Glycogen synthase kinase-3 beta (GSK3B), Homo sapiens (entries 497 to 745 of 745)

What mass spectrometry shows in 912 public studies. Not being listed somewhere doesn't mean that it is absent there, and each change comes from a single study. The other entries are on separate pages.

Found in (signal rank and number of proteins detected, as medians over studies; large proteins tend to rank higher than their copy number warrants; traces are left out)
Calu-3 cells: #3700 of 7400 (2 studies, 3400 to 4000)
memory T cells: #3200 of 5500 (1 study)
A549-hACE2 cells (Homo sapiens with Severe acute respiratory syndrome coronavirus 2): #3500 of 6700 (1 study)
DKFZ-BT66 cells: #3300 of 5700 (1 study)
blastocyst: #3300 of 5800 (1 study)
monocyte-derived mature dendritic cells: #2700 of 3800 (1 study)
RCC4 cells: #3400 of 6300 (1 study)
oral squamous cell carcinoma: #2900 of 4600 (1 study)
CD34+ hematopoietic stem/progenitor cells: #3600 of 7000 (1 study)
SiHa cells (Homo sapiens with Human papillomavirus type 16): #2700 of 3900 (1 study)
jejunal mucosa: #3500 of 6400 (1 study)
SNU-423 cells: #3500 of 6600 (1 study)
enteroids: #3500 of 6300 (1 study)
lung: #3300 of 5800 (5 studies, 2200 to 4600)
A549-hACE2 cells: #3600 of 6700 (1 study)
cultured cancer cells: #4000 of 8300 (1 study)
ovarian clear cell carcinoma cells: #3400 of 6100 (1 study)
ME-1 cells: #3300 of 5800 (1 study)
pericytes: #3500 of 6500 (1 study)
MelJuSo cells: #3600 of 6700 (1 study)
293T cells: #3800 of 7600 (1 study)
MDA-MB-231-LM2 cells: #3300 of 5600 (1 study)
transplanted colon organoids: #3600 of 6700 (1 study)
dermal lymphatic endothelial cells: #3000 of 4600 (1 study)
293T cells (Homo sapiens with Severe acute respiratory syndrome coronavirus 2): #3800 of 7600 (1 study)
CD4+ T cells: #3900 of 7700 (2 studies, 2900 to 4900)
naive T cells: #3300 of 5400 (1 study)
osteosarcoma cells: #3800 of 7100 (1 study)
skin tumor: #3600 of 6500 (1 study)
HPAF-II cells: #3200 of 4900 (1 study)
Burkitt lymphoma tumor: #3200 of 4900 (1 study)
liver metastasis: #3800 of 7000 (1 study)
CD4+ CAR-T cells: #3200 of 5100 (1 study)
colon goblet cells: #3700 of 6800 (1 study)
bladder cancer cell lines: #3200 of 4900 (1 study)
colon: #3000 of 4400 (3 studies, 1700 to 3400)
iPSC-derived cardiomyocyte differentiation culture: #3000 of 4400 (1 study)
proximal tubular epithelial cells: #3700 of 6400 (1 study)
Calu-3 cells (Homo sapiens with Severe acute respiratory syndrome coronavirus 2): #4000 of 7400 (3 studies, 2600 to 5000)
OV81.2 cells: #3900 of 7200 (1 study)
pancreatic tumor: #4200 of 8200 (2 studies, 4000 to 4500)
dermal microvascular endothelial cells: #3800 of 6700 (2 studies, 3500 to 4100)
germinal vesicle oocytes: #3600 of 6000 (1 study)
Hep3B2.1-7 cells: #3800 of 6600 (1 study)
anterior lens capsule: #3500 of 5500 (1 study)
GP2d cells: #3700 of 6200 (1 study)
choroid plexus organoids: #3800 of 6300 (1 study)
induced hepatocytes: #3700 of 5900 (1 study)
HPNE cells: #3400 of 4900 (1 study)
Huh7 cells (Homo sapiens with Severe acute respiratory syndrome coronavirus 2): #4200 of 7600 (1 study)
HFFF2 cells (Homo sapiens with Human betaherpesvirus 5): #4000 of 6800 (1 study)
HFFF-TERT fibroblasts (Homo sapiens with human cytomegalovirus): #3700 of 5800 (1 study)
HFFF2 cells: #4000 of 6700 (1 study)
primary hepatocytes: #3600 of 5400 (2 studies, 3300 to 3900)
HMy2.C1R cells: #4300 of 7700 (1 study)
jejunal enterocytes: #3800 of 6200 (1 study)
tumor pericytes: #3700 of 5600 (1 study)
MEG-01 cells: #4200 of 7300 (2 studies, 4000 to 4500)
VCaP cells: #4200 of 7100 (1 study)
colon cancer cells: #3900 of 6100 (1 study)
renal proximal tubular epithelial cells: #4300 of 7500 (1 study)
peripheral blood leukemia cells: #3800 of 5700 (2 studies)
JeKo-1 cells: #3800 of 5500 (1 study)
renal proximal tubular epithelial cells (Homo sapiens with BK polyomavirus): #4400 of 7500 (1 study)
pericytes (Homo sapiens with Severe acute respiratory syndrome coronavirus 2): #4100 of 6500 (1 study)
N/TERT-1 keratinocytes: #4200 of 6900 (1 study)
pericytes (Homo sapiens with Human immunodeficiency virus 1 with Severe acute respiratory syndrome coronavirus 2): #4100 of 6500 (1 study)
H460 cells: #4200 of 6500 (1 study)
kidney cortex: #4000 of 6200 (1 study)
Huh7 cells (Homo sapiens with MERS coronavirus): #4300 of 6900 (1 study)
stem cell-derived cerebral organoids: #3900 of 5600 (1 study)
pancreatic neuroendocrine neoplasm: #4400 of 7000 (1 study)
mammary xenograft tumor (Homo sapiens with Mus musculus): #4800 of 8100 (1 study)
Flp-In T-REx 293 cells: #4900 of 8300 (1 study)
KBM-7 cells: #4700 of 7500 (1 study)
metastatic pancreatic ductal adenocarcinoma tumor: #4600 of 7000 (1 study)
kidney tubulointerstitium: #4500 of 6800 (1 study)
articular chondrocytes: #4700 of 7200 (1 study)

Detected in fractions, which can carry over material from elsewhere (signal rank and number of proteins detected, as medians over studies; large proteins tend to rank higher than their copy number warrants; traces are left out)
culture medium, virions (Mason-Pfizer monkey virus with Homo sapiens): #26 of 140 (1 study)
fetal cortex cerebroids, insoluble extracellular matrix fraction: #500 of 2500 (1 study)
iPSC-derived motor neurons, synaptosomes: #650 of 3300 (1 study)
HEK293T cells, extracellular vesicles: #730 of 3400 (2 studies, 450 to 1000)
iPSC-derived cortical neurons, insoluble fraction: #780 of 3200 (1 study)
virions (Zaire ebolavirus with Homo sapiens): #820 of 3300 (1 study)
HEK293F cells, cytoplasm: #1100 of 5700 (1 study)
Jurkat cells, extracellular vesicles: #1000 of 4100 (2 studies, 1000 to 1100)
angular gyrus, sarkosyl-insoluble fraction: #1500 of 7500 (1 study)
PC-3 cells, membranes: #1200 of 4600 (1 study)
cerebral cortex, synaptoneurosomes: #1300 of 5400 (1 study)
foreskin fibroblasts, cytoplasm: #1400 of 5900 (1 study)
NBL-S cells, plasma membrane: #1400 of 4800 (1 study)
fibroblasts, organelles: #1600 of 6700 (1 study)
fibroblasts, organelles (Homo sapiens with Murine respirovirus): #1600 of 6700 (1 study)
NB-EBC1 cells, plasma membrane: #1500 of 5000 (1 study)
IMR-90 cells, insoluble fraction: #2100 of 7300 (1 study)
engineered vascular tissue, ECM-enriched extract (guanidine): #2200 of 7800 (1 study)

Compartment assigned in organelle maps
cytosol: SGBS adipocytes, SGBS preadipocytes
nucleus: CFBE41o- cells

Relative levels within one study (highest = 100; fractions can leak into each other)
thyroid cancer cells 100, autonomic ganglia cancer cell lines 77, pleura cancer cell lines 71, central nervous system cancer cell lines 61, down to bone cancer cell lines 36
liver sinusoidal endothelial cells 100, hepatic stellate cells 96, Kupffer cells 30, hepatocytes 6
THP-1 cells 100, SD-1 cells 97, SKM-1 cells 97, U-937 cells 96, down to HL-60 cells 47
COG-LL-332h cells 100, COG-LL-317 cells 94, PF-382 cells 87, Jurkat cells 83, down to MHH-CALL-3 cells 31
COR-L24 cells 100, TT cells 64, KYSE-270 cells 29, SU.86.86 cells 27
Hep3B cells 100, PH5CH hepatocytes 98, SNU-182 cells 77, HLF cells 69, down to HepG2 cells 42
A431 cells 100, LPS141 cells 85, MCF7 cells 75, SK-MEL-2 cells 74, down to K562 cells 31
HPAC cells 100, MIA PaCa-2 cells 98, Panc 10.05 cells 83, SW1990 cells 68, down to AsPC-1 cells 40
PH5CM-LTb1 cells 100, PH5CH-LTm cells 93, Hep3B cells 82, PH5CH cells 80, down to HepG2 cells 35
NCI-H1437 cells culture medium 100, NCI-H1975 cells culture medium 54, NCI-H23 cells culture medium 39
NIH:OVCAR-3 cells 100, CaOV3 cells 76, SK-OV-3 cells 50, JHOC-5 cells 48, down to OVSAHO cells 33
fractions of HEK293T cells: whole 100, microsomes 80, REEP5-positive ER membrane vesicles 36

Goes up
human ASC/TERT1 adipose-derived mesenchymal stem cells carrying an empty vector; osteogenic induction for 14 days vs growth medium (day 0), mock control cells: 1.8-fold (n=3)
human ASC/TERT1 adipose-derived mesenchymal stem cells carrying a control shRNA vector; osteogenic induction for 14 days vs growth medium (day 0), control shRNA cells: 1.7-fold (n=3)
human Calu-3 cells; SARS-CoV-2 infection (24 h) vs mock: 1.9-fold (n=3)
human cerebral organoids derived from stem cells; day 43 vs day 0 of differentiation: 1.4-fold (n=4)
human cerebral organoids derived from stem cells; day 70 vs day 0 of differentiation: 2-fold (n=4)
human cerebral organoids derived from stem cells; day 120 vs day 0 of differentiation: 2.1-fold (n=4)
cortical neurons differentiated from human induced pluripotent stem cells vs neural progenitor cells differentiated from human induced pluripotent stem cells; neurons vs neural progenitor cells: 2.3-fold (n=6)
10-week cortical organoids differentiated from human induced pluripotent stem cells vs human induced pluripotent stem cells (UCLiOO017-A-1 line); cortical organoids (IDMA medium) vs undifferentiated iPSCs: 13-fold (n=3)
10-week cortical organoids differentiated from human induced pluripotent stem cells vs human induced pluripotent stem cells (UCLiOO017-A-1 line); cortical organoids (BrainPhys medium) vs undifferentiated iPSCs: 15-fold (n=3)
human neural stem cells differentiated in culture for 14 days vs human neural stem cells in culture; 14 days of differentiation (PBS) vs undifferentiated: 1.9-fold (n=3)
human HCT116 colorectal cancer cells; CSC-enriched spheroids in serum-free 3D culture vs adherent parental cells in serum-containing medium: 2.8-fold (n=3)
human hiPSC-derived Ngn2-induced neurons vs human hiPSCs; Ngn2-induced neurons (18 days) vs hiPSCs: 3.4-fold (n=2)
H9 human embryonic stem cells differentiating into induced neurons by NGN2 induction; day 1 vs day 0 of neuronal differentiation: 1.3-fold (n=2)
H9 human embryonic stem cells differentiating into induced neurons by NGN2 induction; day 2 vs day 0 of neuronal differentiation: 1.4-fold (n=2)
H9 human embryonic stem cells differentiating into induced neurons by NGN2 induction; day 4 vs day 0 of neuronal differentiation: 1.6-fold (n=2)
H9 human embryonic stem cells differentiating into induced neurons by NGN2 induction; day 6 vs day 0 of neuronal differentiation: 1.8-fold (n=2); this study has 3 more such comparisons
human iPSC-derived NGN2-induced glial-free excitatory neurons (igNeurons) differentiated from iPSCs; 9 days of differentiation vs undifferentiated iPSCs: 4.5-fold (n=3)
human iPSC-derived NGN2-induced glial-free excitatory neurons (igNeurons) differentiated from iPSCs; day 40 neurons vs undifferentiated iPSCs: 5.7-fold (n=3)
human iPSC-derived cells carrying doxycycline-inducible NGN2, cultured feeder-free; day 7 of neuronal induction vs undifferentiated iPSCs: 6.3-fold (n=3)
human iPSC-derived cells carrying doxycycline-inducible NGN2, cultured feeder-free; day 14 of neuronal induction vs undifferentiated iPSCs: 6.5-fold (n=3)
human iPSC-derived cardiomyocytes; day 60 vs day 5 of maturation, cTnC D65A mutant: 3.9-fold (n=3)
human induced pluripotent stem cells differentiated into keratinocytes in culture; day 17 of differentiation vs day 0: 1.8-fold (n=5)
human KOLF2.1J iPSCs differentiated into neurons in culture; day 7 of neuronal differentiation vs undifferentiated iPSCs: 3.3-fold (n=5)
human KOLF2.1J iPSCs differentiated into neurons in culture; day 10 of neuronal differentiation vs undifferentiated iPSCs: 4.4-fold (n=5)
human KOLF2.1J iPSCs differentiated into neurons in culture; day 14 of neuronal differentiation vs undifferentiated iPSCs: 5.8-fold (n=5)
human KOLF2.1J iPSCs differentiated into neurons in culture; day 21 of neuronal differentiation vs undifferentiated iPSCs: 6.3-fold (n=5)
human KOLF2.1J iPSCs differentiated into neurons in culture; day 28 of neuronal differentiation vs undifferentiated iPSCs: 5.1-fold (n=5)
human NGN3-inducible iPSC-derived neurons (NGN3m line) differentiated in culture; day 5 vs day 0 of doxycycline-induced NGN3 differentiation: 1.8-fold (n=3)
human NGN3-inducible iPSC-derived neurons (NGN3m line) differentiated in culture; day 5 vs day 3 of doxycycline-induced NGN3 differentiation: 1.6-fold (n=3)
lysosomes isolated by Lyso-IP from human K562 CRISPRi cells (total lysosomal extract); ATP6V1E1 knockdown vs non-targeting control: 1.7-fold (n=3)
liver tissue from patients with hepatocellular carcinoma; hepatocellular carcinoma tumor vs adjacent non-tumor tissue: 1.6-fold (n=124)
human LUHMES cells differentiated towards neurons in culture; day 15 of differentiation vs day 0, wild type: 5-fold (n=3)
early-stage non-small cell lung cancer tumours; large cell neuroendocrine carcinoma vs adenocarcinoma: 1.3-fold (n=10)
human MCF-7 breast cancer cells; FGF2 (24 h) vs control: 1.7-fold (n=3)
human MCF-7 breast cancer cells; FGF4 (24 h) vs control: 1.6-fold (n=3)
human MDA-MB-231 breast cancer cells; NEDD4 siRNA knockdown vs control siRNA: 1.6-fold (n=3)
human iPSC-derived patterned motor neurons; differentiation time point 10 vs time point 1: 5.9-fold (n=2)
primary human myotubes differentiated in culture from skeletal muscle myoblasts in serum-free medium; IGF1 supplementation vs none, day 3 of differentiation: 1.8-fold (n=4)
primary human myotubes differentiated in culture from skeletal muscle myoblasts in serum-free medium; IGF1 supplementation vs none, day 5 of differentiation: 1.8-fold (n=4)
primary human myotubes differentiated in culture from skeletal muscle myoblasts in serum-free medium; IGF1 supplementation vs none, day 8 of differentiation: 1.6-fold (n=4)
primary human myotubes differentiated in culture from skeletal muscle myoblasts in serum-free medium; IGF1 supplementation vs none, day 9 of differentiation: 1.6-fold (n=4)
primary human myotubes differentiated in culture from skeletal muscle myoblasts in serum-free medium; IGF1 supplementation vs none, day 10 of differentiation: 1.8-fold (n=4)
3D neural stem cell spheroids derived from human SBAD2 iPSCs by neural induction vs human SBAD2 induced pluripotent stem cells; day 21 neural stem cells vs day 0 iPSCs: 2-fold (n=5)
human ReNcell neural stem cells differentiated into neurons; day 18 vs day 0 of neuronal induction, 3D culture: 1.3-fold (n=2)
human SH-SY5Y neuroblastoma cells; differentiated vs undifferentiated, wild type: 1.5-fold (n=3)
human pluripotent stem cells differentiating into cerebral organoids; 8 days vs 0 min of differentiation: 1.4-fold (n=4)
human U1 promonocytic cells latently infected with HIV-1; prostratin vs untreated: 1.3-fold (n=3)
human VCaP prostate cancer cells after 2 days in hormone-deprived medium; 1 nM R1881 for 28 h vs DMSO: 1.6-fold (n=3)

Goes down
human 22Rv1 prostate cancer cells; PeS-9 (4 µM, 4 h) vs DMSO vehicle: 1.6-fold (n=3)
human A375 melanoma cells; CR-1-31-B (10 nM, 36 h) vs DMSO: 3-fold (n=4)
BRAF-inhibitor-resistant human A375R melanoma cells selected with PLX4032; CR-1-31-B (10 nM, 36 h) vs DMSO: 2.4-fold (n=4)
brain tissue from human donors; c9+FTLD-TDP vs healthy control: 1.7-fold (n=10)
pan-cytokeratin-positive keratinocytes laser-microdissected from FFPE skin biopsies of people; DRESS vs healthy skin: 1.7-fold (n=5)
human HaCaT keratinocytes; high-irradiance blue light vs dark control: quantified only in control (n=3)
human HEK293 cells; MRPS31 knockout vs wild type: 1.8-fold (n=4)
human HMC3 microglial cells; Torin2 (24 h) vs DMSO: 1.8-fold (n=3)
proliferative early-passage human IMR90 lung fibroblasts; DMAG-17 (3 days) vs untreated: 1.7-fold (n=3)
day-12 induced neurons derived from human H9 embryonic stem cells; FAM134A/B/C, TEX264 and CCPG1 quintuple knockout vs wild type: 1.4-fold (n=3)
day-12 induced neurons derived from human H9 embryonic stem cells; CCPG1 loss added to FAM134A/B/C and TEX264 quadruple knockout (quintuple vs quadruple knockout): 1.3-fold (n=3)
human Ff-I01 iPSCs differentiated into hepatocyte-like cells in 2D culture; day 7 of differentiation vs day 0 iPSCs: 1.7-fold (n=3)
human Ff-I01 iPSCs differentiated into hepatocyte-like cells in 2D culture; day 11 of differentiation vs day 0 iPSCs: 1.6-fold (n=3)
human Ff-I01 iPSCs differentiated into hepatocyte-like cells in 2D culture; day 13 of differentiation vs day 0 iPSCs: 1.9-fold (n=3)
human Ff-I01 iPSCs differentiated into hepatocyte-like cells in 2D culture; day 17 of differentiation vs day 0 iPSCs: 3.4-fold (n=2)
human Ff-I01 iPSCs differentiated into hepatocyte-like cells in 2D culture; day 21 of differentiation vs day 0 iPSCs: 1.8-fold (n=3)
human jejunal enteroids derived from adult stem cells; apical-out suspension culture vs Matrigel culture, both in differentiation medium for 6 days: 2.7-fold (n=4)
human K029A melanoma cells; chronic BRAF-inhibitor resistant vs parental, both DMSO-treated: 1.3-fold (n=3)
human MDA-MB-231 breast cancer cells vs human MCF-10A breast epithelial cells; MDA-MB-231 triple-negative breast cancer cells vs non-tumorigenic MCF-10A cells: 2-fold (n=9)
extracellular vesicles secreted by human MOLM-14 acute myeloid leukemia cells; 100 nM crenolanib vs DMSO control: 1.4-fold (n=3)
extracellular vesicles secreted by human MOLM-14 acute myeloid leukemia cells; 10 nM crenolanib plus 50 nM HPI-1 vs DMSO control: 1.4-fold (n=3)
human NB1 neuroblastoma cells; ALKAL2 with lorlatinib vs ALKAL2 alone, 24 h: 1.3-fold (n=2)
human PaTu-8902 pancreatic cancer cells; 5 uM brequinar (24 h) vs DMSO: 1.4-fold (n=3)
human PaTu-8988T pancreatic cancer cells; 5 uM brequinar (24 h) vs DMSO: 1.5-fold (n=3)
in vitro differentiated human SGBS adipocytes; 10 µM TBBPA vs DMSO (8 days): 2.2-fold (n=4)
in vitro differentiated human SGBS adipocytes; 10 µM TCBPA vs DMSO (8 days): 1.6-fold (n=4)
human SW620 colorectal cancer cells; oxaliplatin vs untreated, both with OGT knockdown: quantified only in siOGT (n=3)
culture supernatant of human THP-1 cells; TNF plus cycloheximide (24 h) vs before treatment: 2.9-fold (n=4)

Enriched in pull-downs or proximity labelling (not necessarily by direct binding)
immunoprecipitates from human HCT116 cells; AXIN1 pull-down vs rabbit IgG, both DMSO 30 min: 14-fold (n=4)
immunoprecipitates from human HCT116 cells; GSK3B pull-down vs mouse IgG, both DMSO 30 min: 570-fold (n=4)
immunoprecipitates from human HCT116 cells; GSK3B pull-down vs mouse IgG, both DMSO 4 h: 450-fold (n=3)
GFP-Trap pull-downs from human HEK293 cells overexpressing EGFP-tagged constructs; EGFP-MAST1 truncation mast27 pull-down vs EGFP alone: 12-fold (n=3)
pull-downs with recombinant K57A-Rlig1 from lysates of human HEK293 Rlig1-knockout cells vs pull-downs with beads alone from lysates of human HEK293 Rlig1-knockout cells; K57A-Rlig1 pull-down vs bead control, unstressed cells: quantified only in K57A-Rlig1 (n=3)
Strep affinity pull-downs from human HEK293T cells; TwinStrep-AMPK alpha1 pull-down vs vector control pull-down: quantified only in AMPK alpha1 bait (n=3)
XO44 probe pull-downs from human HEK293T cells; XO44 probe pull-down vs no-probe control: quantified only in Probe only (n=2)
XO44 kinase-probe pull-downs from human HEK293T cells; XO44 probe vs no probe: quantified only in probe only (n=2)
streptavidin pull-downs of biotinylated proteins from human HEK293 T-REx cells expressing miniTurboID-V5; PRICKLE3 miniTurboID vs miniTurboID alone: 3.4-fold (n=5)
probe-labelled proteins enriched by NeutrAvidin pull-down from human Jurkat cells; probe XO44 (2 µM, 1 h) vs DMSO: 2.6-fold (n=3)
anti-GFP pull-downs from human MDA-MB-231 breast cancer cells stably expressing GFP or GFP-PRICKLE1; GFP-PRICKLE1 pull-down vs GFP alone: quantified only in GFP-PRICKLE1 (n=2)
streptavidin pull-downs from human MV4-11 cells; XO44 probe vs DMSO without probe: quantified only in MV4-11 XO44 (n=2)
XO44 probe pull-downs from human MV4-11 cells; XO44 probe vs no-probe vehicle: quantified only in Probe only (n=2)
XO44 probe pull-downs from human MV4-11 cells; XO44 probe vs no probe: quantified only in Probe only (n=2)

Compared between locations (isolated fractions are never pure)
Homo sapiens; embryonal carcinoma cells vs foreskin fibroblasts: 2.1-fold lower (n=3)
Homo sapiens CD4+ T cells; nucleus vs cytosol, resting cells: 4.3-fold lower (n=3)
Homo sapiens CD4+ T cells; membrane/organelle fraction vs cytosol, resting cells: 2.5-fold lower (n=3)
cortical brain tissue of healthy adult humans; isolated cerebral vessels vs bulk cortical tissue: 3.8-fold lower (n=4)
microdissected layers of human developing neocortex; cortical plate vs ventricular zone: 2.3-fold higher (n=4, technical repeats)
conditioned medium of human DiFi colorectal cancer cells; exomeres vs extracellular vesicle pellet, 2D culture: quantified only in EV pellet 2D (n=3)
conditioned medium of human DiFi colorectal cancer cells; supermeres vs extracellular vesicle pellet, 2D culture: quantified only in EV pellet 2D (n=3)
Homo sapiens; embryonic stem cells vs foreskin fibroblasts: 2.2-fold lower (n=3)
Homo sapiens; fibroblasts vs iPSCs: 1.4-fold higher (n=3)
Homo sapiens HEK293F cells; nuclear fraction vs cytoplasmic fraction: 2.2-fold lower (n=4)
Homo sapiens; hepatic stellate cells vs hepatocytes: 16-fold higher (n=3)
Homo sapiens; HepG2 cells vs PH5CH hepatocytes: 2.1-fold lower (n=3)
Homo sapiens; KURAMOCHI vs NIHOVCAR3 cells: 2.7-fold lower (n=6)
Homo sapiens; KURAMOCHI vs CAOV3 cells: 2-fold lower (n=6)
Homo sapiens; liver sinusoidal endothelial cells vs hepatocytes: 16-fold higher (n=3)
extracellular vesicles from human MDA-MB-231 breast cancer cells; MoVes vs small EVs: 2.2-fold lower (n=3)
Homo sapiens; hSYN1::dTomato+ neurons vs SOX2::EGFP+ progenitors at day 60: 1.4-fold higher (n=3)
Homo sapiens; islets vs exocrine tissue, non-pregnant: 1.5-fold higher (n=6)
Homo sapiens; RKO cells vs iPSCs: 1.3-fold higher (n=3)
laser-microdissected formalin-fixed post-mortem human brain tissue; white matter vs cortex in control brain: 1.8-fold lower (n=3)

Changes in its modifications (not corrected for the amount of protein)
S25 phosphorylation (P49841): human BL-2 Burkitt lymphoma cells; 30 min anti-IgM stimulation vs unstimulated, both with DMSO solvent: 1.6-fold higher (n=2)
S25 phosphorylation (P49841): human BT-474 cells; 10% serum (10 min) vs untreated: 1.9-fold lower (n=4)
S25 phosphorylation (P49841): human cardiac myocytes (HCM) in culture; 10% serum (10 min) vs untreated: 1.9-fold lower (n=4)
S25 phosphorylation (P49841): human ML-1 cells; 10% serum (10 min) vs untreated: 2-fold lower (n=4)
S25 phosphorylation (P49841): human OVCAR5 ovarian cancer cells; cisplatin for 24 h vs untreated, V5 control cells: 2.4-fold lower (n=4)
S25 phosphorylation (P49841): human OVCAR5 ovarian cancer cells; cisplatin for 24 h vs untreated, V5-CT45 cells: 3.3-fold lower (n=4)
S25 phosphorylation (P49841): human retinal pigment epithelial cells; okadaic acid vs untreated: 2-fold higher (n=3)
S389 phosphorylation (P49841): human RPE-1 retinal pigment epithelial cells; DYRK1A(WT)-SFB overexpression vs parental: 1.6-fold higher (n=4)
S389 phosphorylation (P49841): human RPE-1 retinal pigment epithelial cells; kinase-dead DYRK1A(K188R)-SFB vs wild-type DYRK1A-SFB overexpression: 1.7-fold lower (n=4)
S9 phosphorylation (P49841): human 5637 bladder cancer cells; hypoxia and glucose deprivation vs normoxia and glucose-replete: 1.9-fold higher (n=3)
S9 phosphorylation (P49841): human 59M ovarian cancer cells; CT45 siRNA vs control siRNA, untreated: 1.5-fold lower (n=4)
S9 phosphorylation (P49841): human BL-2 Burkitt lymphoma cells; 30 min anti-IgM stimulation vs unstimulated, both with DMSO solvent: 1.6-fold higher (n=2)
S9 phosphorylation (P49841): human HaCaT cells; 10% serum (10 min) vs untreated: 2.6-fold higher (n=4)
S9 phosphorylation (P49841): human HCT116 cells; Salmonella infection (2 h) vs uninfected: 1.6-fold higher (n=3)
S9 phosphorylation (P49841): human HepG2 cells; 10% serum (10 min) vs untreated: 2.1-fold higher (n=4)
S9 phosphorylation (P49841): human HMEC-1 microvascular endothelial cells; cardiac progenitor cell EVs (30 min) vs PBS: 1.9-fold higher (n=3)
S9 phosphorylation (P49841): human Jurkat T cells; activation for 18 h vs unstimulated: 3.9-fold higher (n=3)
S9 phosphorylation (P49841): human ML-1 cells; 10% serum (10 min) vs untreated: 2.1-fold higher (n=4)
S9 phosphorylation (P49841): differentiated human SGBS adipocytes at day 12; 2 µM rosiglitazone vs solvent control: 1.6-fold higher (n=4)
S9 phosphorylation (P49841): human skin-derived mast cells cultured from skin; SCF (8 min) vs untreated: quantified only in SCF 8 min (n=3)
S9 phosphorylation (P49841): human T24 bladder cancer cells; hypoxia and glucose deprivation vs normoxia and glucose-replete: 2-fold higher (n=3)
S9 and/or S25 phosphorylation (P49841): human iPSC-derived alveolar epithelial type 2 cells carrying doxycycline-inducible KRAS G12D; doxycycline-induced KRAS G12D vs vehicle: 1.4-fold lower (n=4)
T390 phosphorylation (P49841): human BL-2 Burkitt lymphoma cells; 30 min anti-IgM stimulation vs unstimulated, both with DMSO solvent: 1.5-fold higher (n=2)
T390 phosphorylation (P49841): human BT-474 cells; 10% serum (10 min) vs untreated: 2.1-fold higher (n=4)
T390 phosphorylation (P49841): differentiated human SGBS adipocytes at day 12; 2 µM rosiglitazone vs solvent control: 5-fold higher (n=4)
T390 phosphorylation (P49841): differentiated human SGBS adipocytes at day 12 vs human SGBS preadipocytes; differentiated adipocytes (solvent) vs preadipocytes: 4.9-fold higher (n=4)
T390 phosphorylation (P49841): human U251 glioblastoma cells; 10 µM L41 (72 h) vs untreated: 1.8-fold higher (n=4)
T390 phosphorylation (P49841): human U251 glioblastoma cells; 10 µM ALGERNON (72 h) vs untreated: 1.6-fold higher (n=4)
T392 phosphorylation (P49841): differentiated human SGBS adipocytes at day 12; 2 µM rosiglitazone vs solvent control: 4.2-fold higher (n=4)